SCO6278 (Integral membrane transport protein) in Streptomyces coelicolor

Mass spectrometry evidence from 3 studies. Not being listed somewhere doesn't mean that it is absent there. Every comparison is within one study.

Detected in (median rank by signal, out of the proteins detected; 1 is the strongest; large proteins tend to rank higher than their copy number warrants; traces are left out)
• cultured cells	no. 740 of 2000 (2 studies, 650 to 820)

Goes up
• Streptomyces coelicolor colonies grown on SFM agar; strain 2H1A vs wild type: 2.1x (n=3)
• Streptomyces coelicolor colonies grown on SFM agar; strain 2H1I vs wild type: 1.8x (n=3)
• Streptomyces coelicolor colonies grown on SFM agar; strain 9H1A vs wild type: 2x (n=3)

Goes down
• mycelium of Streptomyces coelicolor M145 from batch fermentations; 41 h vs 29 h after inoculation (after vs before phosphate depletion): 1.5x (n=3)